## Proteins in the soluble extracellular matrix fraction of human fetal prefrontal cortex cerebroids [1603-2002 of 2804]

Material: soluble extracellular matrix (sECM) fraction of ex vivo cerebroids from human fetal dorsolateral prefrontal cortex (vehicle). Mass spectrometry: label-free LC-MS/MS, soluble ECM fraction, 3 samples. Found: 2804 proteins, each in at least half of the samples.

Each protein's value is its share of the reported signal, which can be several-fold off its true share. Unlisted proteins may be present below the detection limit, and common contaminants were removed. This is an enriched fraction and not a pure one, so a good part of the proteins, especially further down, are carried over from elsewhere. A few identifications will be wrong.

symbol	name	amount (ppm)	usual location
RABL6	Chromosome 9 open reading frame 86, isoform CRA_b	23	
SRSF6	Serine/arginine-rich splicing factor 6	23	nucleus
DDX23	Probable ATP-dependent RNA helicase DDX23	23	nucleus and chromosome
TMX4	Thioredoxin-related transmembrane protein 4	23	nucleus and endoplasmic reticulum
THYN1	Thymocyte nuclear protein 1	23	nucleus
TMEM97	Sigma intracellular receptor 2	23	rough endoplasmic reticulum membrane and nucleus
ACADM	Acyl-Coenzyme A dehydrogenase, C-4 to C-12 straight chain, isoform CRA_a	23	
SRSF5	Serine/arginine-rich splicing factor 5	23	nucleus
SNRPA1	U2 small nuclear ribonucleoprotein A'	23	nucleus
NUDT16L1	Tudor-interacting repair regulator protein	22	nucleus
TAGLN3	Transgelin-3	22	
RNF214	RING finger protein 214	22	
PRKAR1A	cAMP-dependent protein kinase type I-alpha regulatory subunit	22	cell membrane
ANKFY1	Rabankyrin-5	22	cytoplasm and endosome membrane
EXOC3	Exocyst complex component 3	22	cytoplasm and perinuclear region
BAX	Apoptosis regulator BAX	22	mitochondrion and cytoplasm
PDXP	Chronophin	22	cytoplasm and cytosol
EIF3G	Eukaryotic translation initiation factor 3 subunit G	22	cytoplasm and nucleus
PHF14	PHD finger protein 14	22	nucleus and chromosome
PRKAG1	5'-AMP-activated protein kinase subunit gamma-1	22	
KPNA4	Importin subunit alpha-3	22	cytoplasm and nucleus
RABGAP1	Rab GTPase-activating protein 1	22	cytoplasm and cytosol
WASL	Actin nucleation-promoting factor WASL	22	cytoplasm and cytoskeleton
HIP1R	Huntingtin-interacting protein 1-related protein	22	cytoplasm and perinuclear region
TECR	Very-long-chain enoyl-CoA reductase	22	endoplasmic reticulum
FKBP2	Peptidyl-prolyl cis-trans isomerase FKBP2	22	endoplasmic reticulum
UCHL5	Ubiquitin carboxyl-terminal hydrolase	22	
TMEM205	Transmembrane protein 205	22	membrane
RECQL	ATP-dependent DNA helicase Q1	22	nucleus
VCAN	Versican core protein	22	secreted and extracellular space
OPTN	Optineurin	22	cytoplasm and perinuclear region
NRAS	GTPase NRas	22	cell membrane and Golgi
CSNK2A2	Casein kinase II subunit alpha'	21	nucleus and cytoplasm
LASP1	LIM and SH3 domain protein 1	21	cytoplasm and cell cortex
SERBP1	SERPINE1 mRNA-binding protein 1	21	cytoplasm and nucleus
EMC2	ER membrane protein complex subunit 2	21	endoplasmic reticulum
RBM22	Pre-mRNA-splicing factor RBM22	21	nucleus and cytoplasm
MSH2	DNA mismatch repair protein Msh2	21	nucleus and chromosome
DCTN4	Dynactin subunit 4	21	cytoplasm and cytoskeleton
MTPN	Myotrophin	21	cytoplasm and nucleus
TRMT112	Multifunctional methyltransferase subunit TRM112-like protein	21	nucleus and nucleoplasm
SH3PXD2B	SH3 and PX domain-containing protein 2B	21	cytoplasm and cell projection
SPAG9	C-Jun-amino-terminal kinase-interacting protein 4	21	cytoplasm and perinuclear region
PAK5	Serine/threonine-protein kinase PAK 5	21	mitochondrion and cytoplasm
ARL8B	ADP-ribosylation factor-like protein 8B	21	late endosome membrane and lysosome
KIDINS220	Kinase D-interacting substrate of 220 kDa	21	membrane and late endosome
LPCAT1	Lysophosphatidylcholine acyltransferase 1	21	endoplasmic reticulum and Golgi
RSF1	Remodeling and spacing factor 1	21	nucleus
TCF20	Transcription factor 20	21	nucleus
NCLN	BOS complex subunit NCLN	21	endoplasmic reticulum
PTPN1	Tyrosine-protein phosphatase non-receptor type 1	21	endoplasmic reticulum
CACNA2D1	Voltage-dependent calcium channel subunit alpha-2/delta-1	21	membrane and cell membrane
RPRD2	Regulation of nuclear pre-mRNA domain-containing protein 2	21	
ALDH5A1	Succinate-semialdehyde dehydrogenase, mitochondrial	21	mitochondrion
HMOX2	Heme oxygenase 2	21	
CKM	Creatine kinase M-type	21	cytoplasm
ZNF384	Zinc finger protein 384	21	nucleus
CPSF2	Cleavage and polyadenylation specificity factor subunit 2	21	nucleus
SUCLG1	Succinate--CoA ligase [ADP/GDP-forming] subunit alpha, mitochondrial	21	mitochondrion
SPCS2	Signal peptidase complex subunit 2	21	
TM9SF3	Transmembrane 9 superfamily member 3	21	membrane
MICAL1	[F-actin]-monooxygenase MICAL1	21	cytoplasm and cytoskeleton
MOGS	Mannosyl-oligosaccharide glucosidase	21	endoplasmic reticulum
ZNF22	Zinc finger protein 22	21	nucleus
HPX	Hemopexin	21	secreted
SNRPF	Small nuclear ribonucleoprotein F	21	cytoplasm and cytosol
UBXN7	UBX domain-containing protein 7	20	nucleus
PDE6D	Retinal rod rhodopsin-sensitive cGMP 3',5'-cyclic phosphodiesterase subunit delta	20	cytoplasm and cytosol
NME3	Nucleoside diphosphate kinase 3	20	mitochondrion and cytoplasm
EPM2AIP1	EPM2A-interacting protein 1	20	endoplasmic reticulum
DCAKD	Dephospho-CoA kinase domain-containing protein	20	
FNBP1L	Formin-binding protein 1-like	20	
NUP37	Nucleoporin Nup37	20	chromosome and centromere
ZNF532	Zinc finger protein 532	20	nucleus
UBE2M	NEDD8-conjugating enzyme Ubc12	20	
EIF1	Eukaryotic translation initiation factor 1	20	
VPS51	Vacuolar protein sorting-associated protein 51 homolog	20	Golgi and recycling endosome
MSMO1	Methylsterol monooxygenase 1	20	endoplasmic reticulum
KIF3B	Kinesin-like protein KIF3B	20	cytoplasm and cytoskeleton
S100A9	Protein S100-A9	20	secreted and cytoplasm
MARK3	Non-specific serine/threonine protein kinase	20	
AKR7A2	Aflatoxin B1 aldehyde reductase member 2	20	mitochondrion and Golgi
CRYZ	Quinone oxidoreductase	20	cytoplasm
RCAN1	Calcipressin-1	20	
AIMP1	Aminoacyl tRNA synthase complex-interacting multifunctional protein 1	20	nucleus and cytoplasm
NSFL1C	NSFL1 cofactor p47	20	nucleus and Golgi
RAB8B	Ras-related protein Rab-8B	20	cell membrane and cytoplasmic vesicle
TUBGCP3	Gamma-tubulin complex component 3	20	cytoplasm and cytoskeleton
GGH	Gamma-glutamyl hydrolase	20	secreted and extracellular space
SRR	Serine racemase	20	
OSBP	Oxysterol-binding protein 1	20	cytoplasm and cytosol
LANCL1	Glutathione S-transferase LANCL1	19	cytoplasm and cell membrane
CFAP20	Cilia- and flagella-associated protein 20	19	nucleus and cytoplasm
RSL1D1	Ribosomal L1 domain-containing protein 1	19	nucleus and nucleolus
RELCH	RAB11-binding protein RELCH	19	recycling endosome and Golgi
MAZ	Myc-associated zinc finger protein	19	nucleus
PPM1L	Protein phosphatase 1L	19	membrane
CLINT1	Clathrin interactor 1	19	cytoplasm and perinuclear region
PLPBP	Pyridoxal phosphate homeostasis protein	19	
IGF2R	Cation-independent mannose-6-phosphate receptor	19	Golgi and endosome membrane
ZYX	Zyxin	19	cytoplasm and cytoskeleton
IDH3A	Isocitrate dehydrogenase [NAD] subunit alpha, mitochondrial	19	mitochondrion
CHMP5	Charged multivesicular body protein 5	19	cytoplasm and cytosol
GTPBP4	GTP-binding protein 4	19	nucleus and nucleolus
WDR18	WD repeat-containing protein 18	19	nucleus and nucleolus
EIF2A	Eukaryotic translation initiation factor 2A	19	
POF1B	Protein POF1B	19	cell junction and tight junction
MAP1A	Microtubule-associated protein 1A	19	
ANXA7	Annexin A7	19	
LARP1	La-related protein 1	19	cytoplasm and cytoplasmic granule
SERPINB6	Serpin B6	19	
MEIS2	Homeobox protein Meis2	19	nucleus and cytoplasm
CAB39	Calcium-binding protein 39	19	cytoplasm
PPIH	Peptidyl-prolyl cis-trans isomerase H	19	nucleus and cytoplasm
NAPB	Beta-soluble NSF attachment protein	19	
IRF2BP1	Interferon regulatory factor 2-binding protein 1	19	nucleus
PSMA2	Proteasome subunit alpha type-2	19	cytoplasm and nucleus
BUD31	Protein BUD31 homolog	19	nucleus
NUP160	Nuclear pore complex protein Nup160	19	nucleus and nuclear pore complex
C19orf70	MICOS complex subunit MIC13	19	
GNPDA1	Glucosamine-6-phosphate deaminase 1	18	cytoplasm
DENR	Density-regulated protein	18	cytoplasm
LSM12	Protein LSM12	18	cytoplasm
MMS19	MMS19 nucleotide excision repair protein homolog	18	nucleus and cytoplasm
WIZ	Protein Wiz	18	
RABEP1	Rab GTPase-binding effector protein 1	18	cytoplasm and early endosome
NFYC	Nuclear transcription factor Y subunit gamma	18	nucleus
TMEM11	Transmembrane protein 11, mitochondrial	18	mitochondrion
RAC3	Ras-related C3 botulinum toxin substrate 3	18	cytoplasm and endomembrane system
SMARCB1	SWI/SNF-related matrix-associated actin-dependent regulator of chromatin subfamily B member 1	18	nucleus
EEF1E1	Eukaryotic translation elongation factor 1 epsilon-1	18	cytoplasm and cytosol
YTHDC1	YTH domain-containing protein 1	18	
PFDN4	Prefoldin subunit 4	18	
SLC25A20	Mitochondrial carnitine/acylcarnitine carrier protein	18	mitochondrion
CEP41	Centrosomal protein of 41 kDa	18	cytoplasm and cytoskeleton
WDR5	WD repeat-containing protein 5	18	nucleus
GNB4	Guanine nucleotide-binding protein subunit beta-4	18	
NUP35	Nucleoporin NUP35	18	nucleus and nuclear pore complex
DYNC1I1	Cytoplasmic dynein 1 intermediate chain 1	18	cytoplasm and chromosome
PSME2	Proteasome activator complex subunit 2	18	
MRPS22	Small ribosomal subunit protein mS22	18	mitochondrion
NIFK	MKI67 FHA domain-interacting nucleolar phosphoprotein	18	nucleus and nucleolus
YTHDF3	YTH domain-containing family protein 3	18	
ANKS1A	Ankyrin repeat and SAM domain-containing protein 1A	18	cytoplasm and cell projection
COMMD3	COMM domain-containing protein 3	18	cytoplasm and nucleus
HMGB3	High mobility group protein B3	18	nucleus and chromosome
TAF9	Transcription initiation factor TFIID subunit 9	18	nucleus
TANC2	Protein TANC2	18	cell projection and dendritic spine
DDX21	Nucleolar RNA helicase 2	18	nucleus and nucleolus
LUC7L	Putative RNA-binding protein Luc7-like 1	18	
SREK1	Splicing regulatory glutamine/lysine-rich protein 1	18	nucleus
SCYL1	N-terminal kinase-like protein	18	cytoplasm and cytoskeleton
ANXA2	Annexin A2	18	secreted and extracellular space
DNAJC6	Auxilin	18	cytoplasmic vesicle and clathrin-coated vesicle
RBM15B	Putative RNA-binding protein 15B	18	nucleus and nucleoplasm
NT5DC2	5'-nucleotidase domain-containing protein 2	18	cytoplasm
RAB35	Ras-related protein Rab-35	18	cell membrane and membrane
CDC37	Hsp90 co-chaperone Cdc37	18	cytoplasm
AGAP1	Arf-GAP with GTPase, ANK repeat and PH domain-containing protein 1	18	
STX5	Syntaxin-5	17	endoplasmic reticulum and Golgi
PYCR1	Pyrroline-5-carboxylate reductase 1, mitochondrial	17	mitochondrion
NAT10	RNA cytidine acetyltransferase	17	nucleus and nucleolus
ACADVL	Very long-chain specific acyl-CoA dehydrogenase, mitochondrial	17	mitochondrion
EPHA7	Ephrin type-A receptor 7	17	cell membrane
MED4	Mediator of RNA polymerase II transcription subunit 4	17	nucleus
CDK5RAP3	CDK5 regulatory subunit-associated protein 3	17	endoplasmic reticulum and cytoplasm
ATP1A1	Sodium/potassium-transporting ATPase subunit alpha-1	17	cell membrane and basolateral cell membrane
PPP1R8	Nuclear inhibitor of protein phosphatase 1	17	nucleus and cytoplasm
MAP6	Microtubule-associated protein 6	17	cytoplasm and cytoskeleton
ZMYM2	Zinc finger MYM-type protein 2	17	nucleus
DNAJC5	DnaJ homolog subfamily C member 5	17	cytoplasm and cytosol
RCC2	Protein RCC2	17	nucleus and nucleolus
PGM3	Phosphoacetylglucosamine mutase	17	
SMCHD1	Structural maintenance of chromosomes flexible hinge domain-containing protein 1	17	chromosome
CD200	OX-2 membrane glycoprotein	17	cell membrane
VPS45	Vacuolar protein sorting-associated protein 45	17	Golgi and endosome membrane
LIMA1	LIM domain and actin-binding protein 1	17	cytoplasm and cell junction
UFL1	E3 UFM1-protein ligase 1	17	endoplasmic reticulum and cytoplasm
CPSF3	Cleavage and polyadenylation specificity factor subunit 3	17	nucleus
MRPS31	Small ribosomal subunit protein mS31	17	mitochondrion
MTFR1L	Mitochondrial fission regulator 1-like	17	mitochondrion
TMOD2	Tropomodulin-2	17	cytoplasm and cytoskeleton
ACOX1	Peroxisomal acyl-coenzyme A oxidase 1	17	peroxisome
CSNK2B	Casein kinase II subunit beta	17	
GPC4	Glypican-4	17	cell membrane and secreted
GMPS	GMP synthase [glutamine-hydrolyzing]	17	cytoplasm and cytosol
DACT1	Dapper homolog 1	17	cytoplasm and nucleus
TFAM	Transcription factor A, mitochondrial	17	mitochondrion
BCAS2	Pre-mRNA-splicing factor SPF27	17	nucleus and nucleolus
SNX27	Sorting nexin-27	17	early endosome membrane and cytoplasm
NUP107	Nuclear pore complex protein Nup107	17	nucleus and nuclear pore complex
TLE3	Transducin-like enhancer protein 3	17	
MRPS23	Small ribosomal subunit protein mS23	16	mitochondrion
MAP2K1	Dual specificity mitogen-activated protein kinase kinase 1	16	cytoplasm and cytoskeleton
CAPN2	Calpain-2 catalytic subunit	16	cytoplasm and cell membrane
CDC73	Parafibromin	16	nucleus
KMT2A	Histone-lysine N-methyltransferase 2A	16	nucleus
ASMTL	Probable bifunctional dTTP/UTP pyrophosphatase/methyltransferase protein	16	
SPIRE1	Protein spire homolog 1	16	cytoplasm and cytoskeleton
ARHGEF11	Rho guanine nucleotide exchange factor 11	16	cytoplasm and membrane
VPS18	Vacuolar protein sorting-associated protein 18 homolog	16	late endosome membrane and lysosome
AHCTF1	Protein ELYS	16	cytoplasm and nucleus
SDR39U1	Epimerase family protein SDR39U1	16	
CHMP7	Charged multivesicular body protein 7	16	cytoplasm and nucleus
WASF3	Actin-binding protein WASF3	16	cytoplasm and cytoskeleton
UBA5	Ubiquitin-like modifier-activating enzyme 5	16	cytoplasm and nucleus
UBE2O	(E3-independent) E2 ubiquitin-conjugating enzyme	16	cytoplasm and nucleus
DDRGK1	DDRGK domain-containing protein 1	16	endoplasmic reticulum
AGPAT4	1-acyl-sn-glycerol-3-phosphate acyltransferase delta	16	endoplasmic reticulum
APPL2	DCC-interacting protein 13-beta	16	early endosome membrane and nucleus
SH3GLB2	Endophilin-B2	16	
NAMPT	Nicotinamide phosphoribosyltransferase	16	nucleus and cytoplasm
RRAS2	Ras-related protein R-Ras2	16	cell membrane and Golgi
MIF	Macrophage migration inhibitory factor	16	secreted and cytoplasm
NCS1	Neuronal calcium sensor 1	16	Golgi and postsynaptic density
ABAT	4-aminobutyrate aminotransferase, mitochondrial	16	
LAP3	Cytosol aminopeptidase	16	cytoplasm
GLG1	Golgi apparatus protein 1	16	Golgi and cytoplasm
COPS8	COP9 signalosome complex subunit 8	16	cytoplasm and nucleus
TAOK1	Serine/threonine-protein kinase TAO1	16	cytoplasm
TXNDC17	Thioredoxin domain-containing protein 17	16	cytoplasm
CDIPT	CDP-diacylglycerol--inositol 3-phosphatidyltransferase	16	
CBX8	Chromobox protein homolog 8	16	nucleus
CASTOR2	Cytosolic arginine sensor for mTORC1 subunit 2	16	cytoplasm and cytosol
CCDC92	Coiled-coil domain-containing protein 92	16	cytoplasm and cytoskeleton
GLYR1	Cytokine-like nuclear factor N-PAC	16	nucleus and chromosome
RPS4Y1	Small ribosomal subunit protein eS4, Y isoform 1	16	
SLC25A13	Electrogenic aspartate/glutamate antiporter SLC25A13, mitochondrial	16	mitochondrion
ANKRD44	Serine/threonine-protein phosphatase 6 regulatory ankyrin repeat subunit B	16	
CPNE1	Copine-1	15	
DIS3	Exosome complex exonuclease RRP44	15	cytoplasm and nucleus
CRNKL1	Crooked neck-like protein 1	15	nucleus
CARS1	Cysteine--tRNA ligase, cytoplasmic	15	cytoplasm
RBM26	RNA-binding protein 26	15	
TMEM65	Transmembrane protein 65	15	cell membrane and mitochondrion
PRPF38A	Pre-mRNA-splicing factor 38A	15	nucleus
GIGYF2	GRB10-interacting GYF protein 2	15	
LSM1	U6 snRNA-associated Sm-like protein LSm1	15	cytoplasm and p-body
S100A8	Protein S100-A8	15	secreted and cytoplasm
DACH1	Dachshund homolog 1	15	nucleus
NRM	Nurim	15	nucleus
PPP6C	Serine/threonine-protein phosphatase 6 catalytic subunit	15	mitochondrion and cytoplasm
STRBP	Spermatid perinuclear RNA-binding protein	15	cytoplasm
ABCE1	ATP-binding cassette sub-family E member 1	15	cytoplasm and mitochondrion
MAPK10	Mitogen-activated protein kinase	15	
ATP6V1F	V-type proton ATPase subunit F	15	cytoplasmic vesicle and secretory vesicle
RBFOX2	RNA binding protein fox-1 homolog 2	15	nucleus and cytoplasm
APBB1	Amyloid-beta A4 precursor protein-binding family B member 1	15	
TRAF6	TNF receptor-associated factor 6	15	cytoplasm and cell cortex
COL4A2	Collagen alpha-2(IV) chain	15	secreted and extracellular space
INF2	Inverted formin-2	15	cytoplasm and perinuclear region
GHITM	Growth hormone-inducible transmembrane protein	15	mitochondrion
GUK1	Guanylate kinase	15	
ADK	Adenosine kinase	15	nucleus and cytoplasm
NPTN	Neuroplastin	15	cell membrane and postsynaptic density
CHMP6	Charged multivesicular body protein 6	15	
KRT18	Keratin, type I cytoskeletal 18	15	nucleus and cytoplasm
DCP1A	mRNA-decapping enzyme 1A	15	cytoplasm and p-body
APPL1	DCC-interacting protein 13-alpha	15	early endosome membrane and nucleus
NCCRP1	F-box only protein 50	15	cytoplasm
TMED5	Transmembrane emp24 domain-containing protein 5	14	endoplasmic reticulum and Golgi
CDK11B	Cyclin-dependent kinase 11B	14	cytoplasm and nucleus
MAT2B	Methionine adenosyltransferase 2 subunit beta	14	
NCK2	Cytoplasmic protein NCK2	14	cytoplasm and endoplasmic reticulum
MCU	Calcium uniporter protein, mitochondrial	14	mitochondrion
PPP1R10	Serine/threonine-protein phosphatase 1 regulatory subunit 10	14	nucleus and chromosome
DDX39A	ATP-dependent RNA helicase DDX39A	14	nucleus and cytoplasm
RAB12	Ras-related protein Rab-12	14	recycling endosome membrane and lysosome
FOXK1	Forkhead box protein K1	14	nucleus and cytoplasm
EPB41	Protein 4.1	14	cytoplasm and cytoskeleton
RABL2A	Rab-like protein 2A	14	
ALDH18A1	Delta-1-pyrroline-5-carboxylate synthase	14	mitochondrion
NBAS	NBAS subunit of NRZ tethering complex	14	cytoplasm and endoplasmic reticulum
COPS2	COP9 signalosome complex subunit 2	14	cytoplasm and nucleus
TRMT10C	tRNA methyltransferase 10 homolog C	14	mitochondrion
PAK1	Serine/threonine-protein kinase PAK 1	14	cytoplasm and cell junction
MED14	Mediator of RNA polymerase II transcription subunit 14	14	nucleus
DPM1	Dolichol-phosphate mannosyltransferase subunit 1	14	
PDS5B	Sister chromatid cohesion protein PDS5 homolog B	14	nucleus
IRF2BP2	Interferon regulatory factor 2-binding protein 2	14	cytoplasm and nucleus
MYO1B	Unconventional myosin-Ib	14	
OSBPL11	Oxysterol-binding protein-related protein 11	14	late endosome membrane and Golgi
PCYOX1L	Prenylcysteine oxidase 1-like	14	secreted
PPP4R3A	Serine/threonine-protein phosphatase 4 regulatory subunit 3A	14	cytoplasm and cytoskeleton
DKC1	H/ACA ribonucleoprotein complex subunit DKC1	14	nucleus and nucleolus
RBMXL1	RNA binding motif protein, X-linked-like-1	14	nucleus
GTF3C5	General transcription factor 3C polypeptide 5	14	nucleus
ARFGAP2	ADP-ribosylation factor GTPase-activating protein 2	14	cytoplasm and Golgi
ENOPH1	Enolase-phosphatase E1	14	cytoplasm and nucleus
SURF4	Surfeit locus protein 4	14	endoplasmic reticulum and Golgi
TRIM9	E3 ubiquitin-protein ligase TRIM9	14	cytoplasm and cell projection
PITPNB	Phosphatidylinositol transfer protein beta isoform	14	
VCPIP1	Deubiquitinating protein VCPIP1	14	nucleus and cytoplasm
JAKMIP1	Janus kinase and microtubule-interacting protein 1	14	cytoplasm and cytoskeleton
ATP1B2	Sodium/potassium-transporting ATPase subunit beta-2	14	cell membrane
PXN	Paxillin	14	
GNB2	Guanine nucleotide-binding protein G(I)/G(S)/G(T) subunit beta-2	14	cytoplasm and perinuclear region
RPL34	Large ribosomal subunit protein eL34	14	cytoplasm and cytosol
EIF2B1	Translation initiation factor eIF2B subunit alpha	14	cytoplasm and cytosol
TXNDC12	Thioredoxin domain-containing protein 12	14	endoplasmic reticulum
PSMB3	Proteasome subunit beta type-3	14	cytoplasm and nucleus
SCAF1	Splicing factor, arginine/serine-rich 19	14	nucleus
EIF4G3	Eukaryotic translation initiation factor 4 gamma 3	13	
HPF1	Histone PARylation factor 1	13	chromosome and nucleus
VPS50	Syndetin	13	recycling endosome and membrane
ANP32B	Acidic leucine-rich nuclear phosphoprotein 32 family member B	13	nucleus and cytoplasm
SCAF4	SR-related and CTD-associated factor 4	13	nucleus
SEC16A	Protein transport protein Sec16A	13	endoplasmic reticulum and Golgi
NUDCD2	NudC domain-containing protein 2	13	chromosome and centromere
SEPTIN6	Septin-6	13	cytoplasm and cytoskeleton
TMEFF1	Tomoregulin-1	13	cell membrane
DPY30	Protein dpy-30 homolog	13	nucleus and Golgi
NEDD8	Ubiquitin-like protein NEDD8	13	nucleus
MTOR	Serine/threonine-protein kinase mTOR	13	lysosome and endoplasmic reticulum
RALGAPA1	Ral GTPase-activating protein subunit alpha-1	13	
SORD	Sorbitol dehydrogenase	13	mitochondrion and cell projection
PTRH2	Peptidyl-tRNA hydrolase 2, mitochondrial	13	
NAPG	Gamma-soluble NSF attachment protein	13	membrane and Golgi
ACTN1	Alpha-actinin-1	13	cytoplasm and cytoskeleton
DMXL2	DmX-like protein 2	13	cytoplasmic vesicle and secretory vesicle
FTO	Alpha-ketoglutarate-dependent dioxygenase FTO	13	
GNAZ	Guanine nucleotide-binding protein G(z) subunit alpha	13	membrane
DRAP1	Dr1-associated corepressor	13	
SAR1B	Small COPII coat GTPase SAR1B	13	endoplasmic reticulum and Golgi
PELP1	Proline-, glutamic acid- and leucine-rich protein 1	13	
ARG1	Arginase-1	13	cytoplasm and cytoplasmic granule
AAAS	Aladin	13	nucleus and nuclear pore complex
RALGAPB	Ral GTPase-activating protein subunit beta	13	
BZW1	eIF5-mimic protein 2	13	
DCLK2	Serine/threonine-protein kinase DCLK2	13	cytoplasm and cytoskeleton
HECW1	E3 ubiquitin-protein ligase HECW1	13	cytoplasm
EFHD2	EF-hand domain-containing protein D2	13	membrane raft
PREX1	Phosphatidylinositol 3,4,5-trisphosphate-dependent Rac exchanger 1 protein	13	cytoplasm and cytosol
INPP4A	Inositol polyphosphate-4-phosphatase type I A	13	early endosome membrane and recycling endosome membrane
CCDC6	Coiled-coil domain-containing protein 6	13	cytoplasm and cytoskeleton
ZW10	Centromere/kinetochore protein zw10 homolog	13	cytoplasm and endoplasmic reticulum
ECI2	Enoyl-CoA delta isomerase 2	13	mitochondrion and peroxisome
HERC2	E3 ubiquitin-protein ligase HERC2	13	cytoplasm and cytoskeleton
DUSP3	Dual specificity protein phosphatase 3	13	nucleus and cytoplasm
SPCS1	Signal peptidase complex subunit 1	13	endoplasmic reticulum
PGAP1	GPI inositol-deacylase	13	endoplasmic reticulum
NDUFAB1	Acyl carrier protein, mitochondrial	13	mitochondrion
FKBP15	Peptidylprolyl isomerase	13	
BID	BH3-interacting domain death agonist	13	cytoplasm and mitochondrion
PBDC1	Protein PBDC1	13	
TSPO	Translocator protein	13	mitochondrion
ZCCHC3	Zinc finger CCHC domain-containing protein 3	13	cytoplasm
BLMH	Bleomycin hydrolase	13	cytoplasm and cytoplasmic granule
GATAD2A	Transcriptional repressor p66-alpha	13	nucleus and chromosome
ITGB1	Integrin beta-1	13	cell membrane and cell projection
TERF2IP	Telomeric repeat-binding factor 2-interacting protein 1	13	nucleus and cytoplasm
RAB33A	Ras-related protein Rab-33A	13	cell membrane
AQR	RNA helicase aquarius	13	nucleus and nucleoplasm
EPHX1	Epoxide hydrolase 1	12	microsome membrane and endoplasmic reticulum
RRAGC	Ras-related GTP-binding protein C	12	cytoplasm and nucleus
CLVS2	Clavesin-2	12	Golgi and cytoplasmic vesicle
GSTO1	Glutathione S-transferase omega-1	12	cytoplasm and cytosol
ZNF512B	Zinc finger protein 512B	12	nucleus
NDRG3	Protein NDRG3	12	
CIAO2B	Cytosolic iron-sulfur assembly component 2B	12	nucleus and cytoplasm
SUMO1	Small ubiquitin-related modifier 1	12	
SAFB2	Scaffold attachment factor B2	12	cytoplasm and nucleus
TXNDC9	Thioredoxin domain-containing protein 9	12	cytoplasm and nucleus
ATP6AP1	V-type proton ATPase subunit S1	12	endoplasmic reticulum and cytoplasmic vesicle
ASPH	Aspartyl/asparaginyl beta-hydroxylase	12	endoplasmic reticulum and sarcoplasmic reticulum membrane
SEC23B	Protein transport protein Sec23B	12	cytoplasmic vesicle and copii-coated vesicle membrane
NAA25	N-alpha-acetyltransferase 25, NatB auxiliary subunit	12	cytoplasm
RANBP9	Ran-binding protein 9	12	cytoplasm and nucleus
SAMD11	Sterile alpha motif domain-containing protein 11	12	
WDR7	WD repeat-containing protein 7	12	
GAK	Cyclin-G-associated kinase	12	cytoplasm and perinuclear region
WARS1	Tryptophan--tRNA ligase, cytoplasmic	12	cytoplasm
CYP51A1	Lanosterol 14-alpha demethylase	12	endoplasmic reticulum and microsome membrane
FBLN1	Fibulin-1	12	secreted and extracellular space
ABHD10	Palmitoyl-protein thioesterase ABHD10, mitochondrial	12	mitochondrion
EFNB1	Ephrin-B1	12	cell membrane and membrane raft
PLRG1	Pleiotropic regulator 1	12	nucleus
UBA3	NEDD8-activating enzyme E1 catalytic subunit	12	
COPS7B	COP9 signalosome complex subunit 7b	12	cytoplasm and nucleus
PCNA	Proliferating cell nuclear antigen	12	nucleus
UBE3A	Ubiquitin-protein ligase E3A	12	cytoplasm and nucleus
DNAJB2	DnaJ homolog subfamily B member 2	12	cytoplasm and nucleus
UBL4A	Ubiquitin-like protein 4A	12	
CELSR2	Cadherin EGF LAG seven-pass G-type receptor 2	12	cell membrane
CCP110	Centriolar coiled-coil protein of 110 kDa	12	cytoplasm and cytoskeleton
LAMP1	Lysosome-associated membrane glycoprotein 1	12	lysosome and endosome membrane
UNK	RING finger protein unkempt homolog	12	cytoplasm
GMFB	Glia maturation factor beta	12	
HIBCH	3-hydroxyisobutyryl-CoA hydrolase, mitochondrial	12	mitochondrion
COPS3	COP9 signalosome complex subunit 3	12	cytoplasm and nucleus
CDS2	Phosphatidate cytidylyltransferase 2	12	endoplasmic reticulum
RDX	Radixin	12	cell membrane and cytoplasm
SCD5	Stearoyl-CoA desaturase 5	11	endoplasmic reticulum
PQBP1	Polyglutamine-binding protein 1	11	nucleus and cytoplasmic granule
ANKRD17	Ankyrin repeat domain-containing protein 17	11	cytoplasm and nucleus
PSMB6	Proteasome subunit beta type-6	11	cytoplasm and nucleus
PPFIA2	Liprin-alpha-2	11	cytoplasm and cell surface
STRN	Striatin	11	cytoplasm and membrane
C17orf62	Essential for reactive oxygen species protein	11	
TUBA4A	Tubulin alpha chain	11	